Macaca fascicularis EGM_08009 – Dephospho-CoA kinase domain-containing protein

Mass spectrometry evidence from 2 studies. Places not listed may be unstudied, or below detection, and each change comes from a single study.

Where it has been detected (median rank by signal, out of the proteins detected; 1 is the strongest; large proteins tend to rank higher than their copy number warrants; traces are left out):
* spinal cord  #2700 of 5200 (1 study)
* cerebral cortex  #2900 of 5300 (1 study)
* liver  #3000 of 4300 (1 study)